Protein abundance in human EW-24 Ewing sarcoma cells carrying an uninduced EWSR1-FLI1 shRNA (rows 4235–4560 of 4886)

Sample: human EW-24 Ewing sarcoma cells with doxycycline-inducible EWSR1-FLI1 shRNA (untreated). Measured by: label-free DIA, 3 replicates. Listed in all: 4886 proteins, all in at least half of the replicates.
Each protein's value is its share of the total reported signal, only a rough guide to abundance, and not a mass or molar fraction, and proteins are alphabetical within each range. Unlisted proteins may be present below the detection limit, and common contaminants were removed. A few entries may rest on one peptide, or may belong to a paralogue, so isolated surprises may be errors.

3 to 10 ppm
• Mitochondrial potassium channel ATP-binding subunit (ABCB8) [Q9NUT2]
• Tyrosine-protein kinase ABL1 (ABL1) [P00519]
• Tyrosine-protein kinase ABL2 (ABL2) [P42684]
• Activator of basal transcription 1 (ABT1) [Q9ULW3]
• Acyl-CoA dehydrogenase family member 10 (ACAD10) [Q6JQN1]
• Malonate--CoA ligase ACSF3, mitochondrial (ACSF3) [Q4G176]
• Actin-related protein 5 (ACTR5) [Q9H9F9]
• Actin-related protein 6 (ACTR6) [Q9GZN1]
• Disintegrin and metalloproteinase domain-containing protein 9 (ADAM9) [Q13443]
• Adhesion G protein-coupled receptor A3 (ADGRA3) [Q8IWK6]
• Actin filament-associated protein 1 (AFAP1) [Q8N556]
• RNA demethylase ALKBH5 (ALKBH5) [Q6P6C2]
• Protein angel homolog 2 (ANGEL2) [Q5VTE6]
• Anthrax toxin receptor 2 (ANTXR2) [P58335]
• Adenomatous polyposis coli protein (APC) [P25054]
• Rho GTPase-activating protein 25 (ARHGAP25) [P42331]
• Rho guanine nucleotide exchange factor 15 (ARHGEF15) [O94989]
• Rho guanine nucleotide exchange factor 18 (ARHGEF18) [Q6ZSZ5]
• AT-rich interactive domain-containing protein 4B (ARID4B) [Q4LE39]
• Arpin (ARPIN) [Q7Z6K5]
• Beta-arrestin-2 (ARRB2) [P32121]
• Activating signal cointegrator 1 complex subunit 1 (ASCC1) [Q8N9N2]
• Argininosuccinate lyase (ASL) [P04424]
• Isoaspartyl peptidase/L-asparaginase (ASRGL1) [Q7L266]
• Arginyl-tRNA--protein transferase 1 (ATE1) [O95260]
• Cyclic AMP-dependent transcription factor ATF-7 (ATF7) [P17544]
• Cysteine protease ATG4C (ATG4C) [Q96DT6]
• Aurora kinase B (AURKB) [Q96GD4]
• Beta-1,3-glucosyltransferase (B3GLCT) [Q6Y288]
• Beta-secretase 2 (BACE2) [Q9Y5Z0]
• Breast cancer anti-estrogen resistance protein 1 (BCAR1) [P56945]
• B-cell CLL/lymphoma 7 protein family member B (BCL7B) [Q9BQE9]
• Protein bicaudal D homolog 2 (BICD2) [Q8TD16]
• Lys-63-specific deubiquitinase BRCC36 (BRCC3) [P46736]
• Bromodomain-containing protein 9 (BRD9) [Q9H8M2]
• UPF0696 protein C11orf68 (C11orf68) [Q9H3H3]
• UPF0711 protein C18orf21 (C18orf21) [Q32NC0]
• UPF0729 protein C18orf32 (C18orf32) [Q8TCD1]
• Ashwin (C2orf49) [Q9BVC5]
• Splicing factor C9orf78 (C9orf78) [Q9NZ63]
• Splicing factor Cactin (CACTIN) [Q8WUQ7]
• Caspase-2 (CASP2) [P42575]
• Caspase-6 (CASP6) [P55212]
• Coiled-coil and C2 domain-containing protein 1A (CC2D1A) [Q6P1N0]
• Coiled-coil domain-containing protein 136 (CCDC136) [Q96JN2]
• Coiled-coil domain-containing protein 137 (CCDC137) [Q6PK04]
• Thyroid transcription factor 1-associated protein 26 (CCDC59) [Q9P031]
• Coiled-coil domain-containing protein 90B, mitochondrial (CCDC90B) [Q9GZT6]
• Cyclin-L1 (CCNL1) [Q9UK58]
• CD2-associated protein (CD2AP) [Q9Y5K6]
• Cdc42 effector protein 1 (CDC42EP1) [Q00587]
• Centrin-2 (CETN2) [P41208]
• Serine/threonine-protein kinase Chk1 (CHEK1) [O14757]
• Rab proteins geranylgeranyltransferase component A 2 (CHML) [P26374]
• Carbohydrate sulfotransferase 13 (CHST13) [Q8NET6]
• Inhibitor of nuclear factor kappa-B kinase subunit alpha (CHUK) [O15111]
• Cytosolic iron-sulfur assembly component 2A (CIAO2A) [Q9H5X1]
• Clathrin light chain B (CLTB) [P09497]
• Clusterin (CLU) [P10909]
• CKLF-like MARVEL transmembrane domain-containing protein 3 (CMTM3) [Q96MX0]
• Protein canopy homolog 4 (CNPY4) [Q8N129]
• Centriolin (CNTRL) [Q7Z7A1]
• Cytochrome c oxidase assembly protein COX20, mitochondrial (COX20) [Q5RI15]
• Protein cereblon (CRBN) [Q96SW2]
• CXXC-type zinc finger protein 1 (CXXC1) [Q9P0U4]
• Disabled homolog 2-interacting protein (DAB2IP) [Q5VWQ8]
• Dynactin subunit 5 (DCTN5) [Q9BTE1]
• D-dopachrome decarboxylase (DDT) [P30046]
• Differentially expressed in FDCP 6 homolog (DEF6) [Q9H4E7]
• Diacylglycerol kinase alpha (DGKA) [P23743]
• Dickkopf-related protein 1 (DKK1) [O94907]
• Dolichyldiphosphatase 1 (DOLPP1) [Q86YN1]
• Protein DPCD (DPCD) [Q9BVM2]
• Ribonuclease 3 (DROSHA) [Q9NRR4]
• Dynein light chain Tctex-type 3 (DYNLT3) [P51808]
• Dysferlin (DYSF) [O75923]
• Extracellular matrix protein 1 (ECM1) [Q16610]
• Histone-lysine N-methyltransferase EHMT1 (EHMT1) [Q9H9B1]
• Eukaryotic translation initiation factor 4E transporter (EIF4ENIF1) [Q9NRA8]
• Elongator complex protein 6 (ELP6) [Q0PNE2]
• Epithelial membrane protein 3 (EMP3) [P54852]
• ERC protein 2 (ERC2) [O15083]
• DNA repair endonuclease XPF (ERCC4) [Q92889]
• EvC complex member EVC (EVC) [P57679]
• Histone-lysine N-methyltransferase EZH1 (EZH1) [Q92800]
• Coagulation factor IX (F9) [P00740]
• Pseudokinase FAM20A (FAM20A) [Q96MK3]
• F-box only protein 44 (FBXO44) [Q9H4M3]
• F-box only protein 7 (FBXO7) [Q9Y3I1]
• L-fucose kinase (FCSK) [Q8N0W3]
• Four and a half LIM domains protein 1 (FHL1) [Q13642]
• Four and a half LIM domains protein 5 (FHL5) [Q5TD97]
• Acidic fibroblast growth factor intracellular-binding protein (FIBP) [O43427]
• Fructosamine-3-kinase (FN3K) [Q9H479]
• Forkhead box protein P1 (FOXP1) [Q9H334]
• Extracellular matrix organizing protein FRAS1 (FRAS1) [Q86XX4]
• Polypeptide N-acetylgalactosaminyltransferase 3 (GALNT3) [Q14435]
• ADP-ribosylation factor-binding protein GGA1 (GGA1) [Q9UJY5]
• Golgi-associated plant pathogenesis-related protein 1 (GLIPR2) [Q9H4G4]
• Glutaredoxin-1 (GLRX) [P35754]
• Guanine nucleotide-binding protein subunit beta-like protein 1 (GNB1L) [Q9BYB4]
• Golgi membrane protein 1 (GOLM1) [Q8NBJ4]
• Golgi-associated PDZ and coiled-coil motif-containing protein (GOPC) [Q9HD26]
• G patch domain-containing protein 11 (GPATCH11) [Q8N954]
• Glutathione S-transferase A2 (GSTA2) [P09210]
• General transcription factor II-I repeat domain-containing protein 1 (GTF2IRD1) [Q9UHL9]
• Histone H1.3 (H1-3) [P16402]
• HAUS augmin-like complex subunit 4 (HAUS4) [Q9H6D7]
• Adenosine 5'-monophosphoramidase HINT2 (HINT2) [Q9BX68]
• Hexokinase HKDC1 (HKDC1) [Q2TB90]
• Helicase-like transcription factor (HLTF) [Q14527]
• High mobility group nucleosome-binding domain-containing protein 4 (HMGN4) [O00479]
• Protein Hook homolog 2 (HOOK2) [Q96ED9]
• Protein-S-isoprenylcysteine O-methyltransferase (ICMT) [O60725]
• Pro-interleukin-16 (IL16) [Q14005]
• Chromatin-remodeling ATPase INO80 (INO80) [Q9ULG1]
• Type II inositol 1,4,5-trisphosphate 5-phosphatase (INPP5B) [P32019]
• Integrator complex subunit 4 (INTS4) [Q96HW7]
• Integrator complex subunit 6 (INTS6) [Q9UL03]
• Iron-responsive element-binding protein 2 (IREB2) [P48200]
• Inositol 1,4,5-trisphosphate-gated calcium channel ITPR1 (ITPR1) [Q14643]
• Protein ITPRID2 (ITPRID2) [P28290]
• Katanin p60 ATPase-containing subunit A1 (KATNA1) [O75449]
• ER lumen protein-retaining receptor 1 (KDELR1) [P24390]
• Ragulator complex protein LAMTOR2 (LAMTOR2) [Q9Y2Q5]
• Leptin receptor (LEPR) [P48357]
• LIM and senescent cell antigen-like-containing domain protein 1 (LIMS1) [P48059]
• U6 snRNA-associated Sm-like protein LSm6 (LSM6) [P62312]
• Tumor necrosis factor receptor superfamily member 3 (LTBR) [P36941]
• LYR motif-containing protein 4 (LYRM4) [Q9HD34]
• Lysosomal-trafficking regulator (LYST) [Q99698]
• Lysozyme C (LYZ) [P61626]
• Methyl-CpG-binding domain protein 1 (MBD1) [Q9UIS9]
• Multiple coagulation factor deficiency protein 2 (MCFD2) [Q8NI22]
• Mediator of RNA polymerase II transcription subunit 12 (MED12) [Q93074]
• Mediator of RNA polymerase II transcription subunit 15 (MED15) [Q96RN5]
• Mediator of RNA polymerase II transcription subunit 30 (MED30) [Q96HR3]
• Mediator of RNA polymerase II transcription subunit 8 (MED8) [Q96G25]
• Protein-L-histidine N-pros-methyltransferase (METTL9) [Q9H1A3]
• Uroporphyrinogen-III synthase (Mgu) [P10746]
• E3 ubiquitin-protein ligase Midline-1 (MID1) [O15344]
• GATOR2 complex protein MIOS (MIOS) [Q9NXC5]
• MRG/MORF4L-binding protein (MRGBP) [Q9NV56]
• Large ribosomal subunit protein mL51 (MRPL51) [Q4U2R6]
• Large ribosomal subunit protein mL63 (MRPL57) [Q9BQC6]
• NADH-ubiquinone oxidoreductase chain 2 (MT-ND2) [P03891]
• NADH-ubiquinone oxidoreductase chain 6 (MT-ND6) [P03923]
• Metastasis-associated protein MTA3 (MTA3) [Q9BTC8]
• Mitochondrial fission process protein 1 (MTFP1) [Q9UDX5]
• Myotubularin-related protein 9 (MTMR9) [Q96QG7]
• Metaxin-3 (MTX3) [Q5HYI7]
• Myeloid-associated differentiation marker (MYADM) [Q96S97]
• Myosin light chain 6B (MYL6B) [P14649]
• Putative nascent polypeptide-associated complex subunit alpha-like protein (NACA4P) [Q9BZK3]
• F-box only protein 50 (NCCRP1) [Q6ZVX7]
• Kinetochore protein NDC80 homolog (NDC80) [O14777]
• NADH dehydrogenase [ubiquinone] 1 beta subcomplex subunit 1 (NDUFB1) [O75438]
• Nuclear factor NF-kappa-B p100 subunit (NFKB2) [Q00653]
• NACHT, LRR and PYD domains-containing protein 2 (NLRP2) [Q9NX02]
• BOS complex subunit NOMO1 (NOMO1) [Q15155]
• COUP transcription factor 2 (NR2F2) [P24468]
• Nuclear respiratory factor 1 (NRF1) [Q16656]
• Histone-lysine N-methyltransferase NSD3 (NSD3) [Q9BZ95]
• Nuclear speckle splicing regulatory protein 1 (NSRP1) [Q9H0G5]
• NudC domain-containing protein 2 (NUDCD2) [Q8WVJ2]
• ADP-ribose glycohydrolase OARD1 (OARD1) [Q9Y530]
• Outer dense fiber protein 2 (ODF2) [Q5BJF6]
• 5-oxoprolinase (OPLAH) [O14841]
• Origin recognition complex subunit 1 (ORC1) [Q13415]
• Origin recognition complex subunit 5 (ORC5) [O43913]
• Prolyl 3-hydroxylase 2 (P3H2) [Q8IVL5]
• Paralemmin-1 (PALM) [O75781]
• Partitioning defective 3 homolog B (PARD3B) [Q8TEW8]
• InaD-like protein (PATJ) [Q8NI35]
• Protocadherin alpha-13 (PCDHA13) [Q9Y5I0]
• Peroxisome biogenesis factor 10 (PEX10) [O60683]
• Prefoldin subunit 6 (PFDN6) [O15212]
• Phosphatase and actin regulator 4 (PHACTR4) [Q8IZ21]
• Pirin (PIR) [O00625]
• Plakophilin-2 (PKP2) [Q99959]
• Pleckstrin homology domain-containing family A member 2 (PLEKHA2) [Q9HB19]
• Pogo transposable element with KRAB domain (POGK) [Q9P215]
• Protein O-glucosyltransferase 1 (POGLUT1) [Q8NBL1]
• DNA-directed RNA polymerases I, II, and III subunit RPABC2 (POLR2F) [P61218]
• DNA-directed RNA polymerases I, II, and III subunit RPABC5 (POLR2L) [P62875]
• Ribonuclease P protein subunit p29 (POP4) [O95707]
• Phosphopantothenoylcysteine decarboxylase (PPCDC) [Q96CD2]
• RING-type E3 ubiquitin-protein ligase PPIL2 (PPIL2) [Q13356]
• Phostensin (PPP1R18) [Q6NYC8]
• Serine/threonine-protein phosphatase 2B catalytic subunit beta isoform (PPP3CB) [P16298]
• Pre-mRNA-processing factor 40 homolog B (PRPF40B) [Q6NWY9]
• Paired mesoderm homeobox protein 1 (PRRX1) [P54821]
• PH and SEC7 domain-containing protein 4 (PSD4) [Q8NDX1]
• Presenilin-1 (PSEN1) [P49768]
• Pentatricopeptide repeat-containing protein 1, mitochondrial (PTCD1) [O75127]
• Prostaglandin reductase 2 (PTGR2) [Q8N8N7]
• Tyrosine-protein phosphatase non-receptor type 7 (PTPN7) [P35236]
• Putative peptidyl-tRNA hydrolase PTRHD1 (PTRHD1) [Q6GMV3]
• Poliovirus receptor (PVR) [P15151]
• Peroxisomal membrane protein 2 (PXMP2) [Q9NR77]
• R3H domain-containing protein 1 (R3HDM1) [Q15032]
• Ras-related protein Rab-23 (RAB23) [Q9ULC3]
• Ras-related C3 botulinum toxin substrate 2 (RAC2) [P15153]
• RAF proto-oncogene serine/threonine-protein kinase (RAF1) [P04049]
• Ran-binding protein 6 (RANBP6) [O60518]
• DNA endonuclease RBBP8 (RBBP8) [Q99708]
• RNA binding protein fox-1 homolog 2 (RBFOX2) [O43251]
• Retinoblastoma-like protein 1 (RBL1) [P28749]
• RNA-binding protein 6 (RBM6) [P78332]
• RNA-binding motif protein, X-linked 2 (RBMX2) [Q9Y388]
• Recombining binding protein suppressor of hairless (RBPJ) [Q06330]
• E3 ubiquitin-protein ligase RBX1 (RBX1) [P62877]
• Receptor expression-enhancing protein 4 (REEP4) [Q9H6H4]
• Reticulophagy regulator 3 (RETREG3) [Q86VR2]
• All-trans-retinol 13,14-reductase (RETSAT) [Q6NUM9]
• RNA exonuclease 4 (REXO4) [Q9GZR2]
• E3 ubiquitin-protein ligase RNF138 (RNF138) [Q8WVD3]
• RING finger protein 214 (RNF214) [Q8ND24]
• Tyrosine-protein kinase transmembrane receptor ROR2 (ROR2) [Q01974]
• Ribosome production factor 1 (RPF1) [Q9H9Y2]
• Large ribosomal subunit protein eL42 (RPL36A) [P83881]
• Ribonuclease P protein subunit p40 (RPP40) [O75818]
• Ribosomal protein eS27-like (RPS27L) [Q71UM5]
• Ras-related GTP-binding protein A (RRAGA) [Q7L523]
• Ras-related GTP-binding protein B (RRAGB) [Q5VZM2]
• Ras-related protein R-Ras2 (RRAS2) [P62070]
• Ribosomal RNA-processing protein 7 homolog A (RRP7A) [Q9Y3A4]
• Ribosomal RNA-processing protein 8 (RRP8) [O43159]
• Retinoic acid receptor RXR-alpha (RXRA) [P19793]
• Sal-like protein 2 (SALL2) [Q9Y467]
• Secernin-3 (SCRN3) [Q0VDG4]
• Stromal cell-derived factor 2 (SDF2) [Q99470]
• Selenoprotein H (SELENOH) [Q8IZQ5]
• Septin-4 (SEPTIN4) [O43236]
• Sedoheptulokinase (SHPK) [Q9UHJ6]
• NAD-dependent protein deacylase sirtuin-5, mitochondrial (SIRT5) [Q9NXA8]
• Peroxisomal membrane protein PMP34 (SLC25A17) [O43808]
• Equilibrative nucleoside transporter 1 (SLC29A1) [Q99808]
• Solute carrier family 35 member F6 (SLC35F6) [Q8N357]
• Large neutral amino acids transporter small subunit 4 (SLC43A2) [Q8N370]
• Pre-mRNA-splicing factor SLU7 (SLU7) [O95391]
• Single-strand selective monofunctional uracil DNA glycosylase (SMUG1) [Q53HV7]
• Vacuolar-sorting protein SNF8 (SNF8) [Q96H20]
• Smad nuclear-interacting protein 1 (SNIP1) [Q8TAD8]
• Squalene monooxygenase (SQLE) [Q14534]
• Serine/threonine-protein kinase 38 (STK38) [Q15208]
• Stonin-1 (STON1) [Q9Y6Q2]
• Syntaxin-binding protein 4 (STXBP4) [Q6ZWJ1]
• Transcription elongation factor SPT4 (SUPT4H1) [P63272]
• Pre-mRNA-splicing factor SYF2 (SYF2) [O95926]
• Synaptoporin (SYNPR) [Q8TBG9]
• Tax1-binding protein 3 (TAX1BP3) [O14907]
• TATA box-binding protein-like 1 (TBPL1) [P62380]
• Telomeric repeat-binding factor 2 (TERF2) [Q15554]
• Trans-Golgi network integral membrane protein 2 (TGOLN2) [O43493]
• Trimethylguanosine synthase (TGS1) [Q96RS0]
• Thrombospondin type-1 domain-containing protein 4 (THSD4) [Q6ZMP0]
• Metalloproteinase inhibitor 3 (TIMP3) [P35625]
• Transmembrane 9 superfamily member 1 (TM9SF1) [O15321]
• Transmembrane protein 168 (TMEM168) [Q9H0V1]
• Transmembrane protein 179B (TMEM179B) [Q7Z7N9]
• Transmembrane protein 41B (TMEM41B) [Q5BJD5]
• Tripartite motif-containing protein 26 (TRIM26) [Q12899]
• tRNA (guanine(37)-N(1))-methyltransferase (TRMT5) [Q32P41]
• U5 small nuclear ribonucleoprotein TSSC4 (TSSC4) [Q9Y5U2]
• Tetratricopeptide repeat protein 39C (TTC39C) [Q8N584]
• Ubiquitin-conjugating enzyme E2 D2 (UBE2D2) [P62837]
• Ubiquitin-like protein 4A (UBL4A) [P11441]
• Ubiquitin carboxyl-terminal hydrolase 40 (USP40) [Q9NVE5]
• Vesicle-associated membrane protein 4 (VAMP4) [O75379]
• Vezatin (VEZT) [Q9HBM0]
• Vacuolar protein sorting-associated protein 37B (VPS37B) [Q9H9H4]
• WASH complex subunit 2A (WASHC2A) [Q641Q2]
• WD repeat-containing protein 13 (WDR13) [Q9H1Z4]
• WD repeat-containing protein 54 (WDR54) [Q9H977]
• WD repeat-containing protein 7 (WDR7) [Q9Y4E6]
• Integrator complex assembly factor WDR73 (WDR73) [Q6P4I2]
• WD repeat-containing protein 91 (WDR91) [A4D1P6]
• Wolframin (WFS1) [O76024]
• Xyloside xylosyltransferase 1 (XXYLT1) [Q8NBI6]
• Y-box-binding protein 2 (YBX2) [Q9Y2T7]
• Protein YIPF3 (YIPF3) [Q9GZM5]
• Protein YIPF4 (YIPF4) [Q9BSR8]
• Protein YIPF5 (YIPF5) [Q969M3]
• Protein YIPF6 (YIPF6) [Q96EC8]
• Zinc finger E-box-binding homeobox 2 (ZEB2) [O60315]
• Zinc finger C3H1 domain-containing protein (ZFC3H1) [O60293]
• Zinc finger protein-like 1 (ZFPL1) [O95159]
• Zinc finger protein 185 (ZNF185) [O15231]
• Zinc finger protein 280D (ZNF280D) [Q6N043]
• Zinc finger protein 292 (ZNF292) [O60281]
• Zinc finger protein 512 (ZNF512) [Q96ME7]
• Zinc finger protein 579 (ZNF579) [Q8NAF0]
• Zinc finger protein 593 (ZNF593) [O00488]
• Zinc finger and SCAN domain-containing protein 20 (ZSCAN20) [P17040]

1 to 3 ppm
• Costars family protein ABRACL (ABRACL) [Q9P1F3]
• Actin, cytoplasmic 2 (ACTG1) [P63261]
• Cysteine-rich PDZ-binding protein (CRIPT) [Q9P021]
• Chondroitin sulfate proteoglycan 4 (CSPG4) [Q6UVK1]
• Desmocollin-2 (DSC2) [Q02487]
• Persulfide dioxygenase ETHE1, mitochondrial (ETHE1) [O95571]
• Oxaloacetate tautomerase FAHD2A, mitochondrial (FAHD2A) [Q96GK7]
• Fibrosin-1-like protein (FBRSL1) [Q9HCM7]
• Interferon-related developmental regulator 2 (IFRD2) [Q12894]
• Immunoglobulin superfamily containing leucine-rich repeat protein (ISLR) [O14498]
• Integral membrane protein 2B (ITM2B) [Q9Y287]
• Katanin p60 ATPase-containing subunit A-like 1 (KATNAL1) [Q9BW62]
• U6 snRNA-associated Sm-like protein LSm1 (LSM1) [O15116]
• Probable maltase-glucoamylase 2 (MGAM2) [Q2M2H8]
• Unconventional myosin-XIX (MYO19) [Q96H55]
• NADH dehydrogenase [ubiquinone] 1 subunit C2 (NDUFC2) [O95298]
• Nuclear factor 1 A-type (NFIA) [Q12857]
• Nuclear transcription factor Y subunit beta (NFYB) [P25208]
• Nischarin (NISCH) [Q9Y2I1]
• PDZ and LIM domain protein 4 (PDLIM4) [P50479]
• Plexin domain-containing protein 2 (PLXDC2) [Q6UX71]
• Ras-related protein Rab-3A (RAB3A) [P20336]
• Cell cycle checkpoint protein RAD1 (RAD1) [O60671]
• Retrotransposon Gag-like protein 8C (RTL8C) [A6ZKI3]
• 14-3-3 protein sigma (SFN) [P31947]
• Solute carrier family 35 member B1 (SLC35B1) [P78383]
• Protein SPT2 homolog (SPTY2D1) [Q68D10]
• Complex I assembly factor TIMMDC1, mitochondrial (TIMMDC1) [Q9NPL8]
• TIMELESS-interacting protein (TIPIN) [Q9BVW5]
• Translation machinery-associated protein 7 (TMA7) [Q9Y2S6]
• Ubiquitin-conjugating enzyme E2 A (UBE2A) [P49459]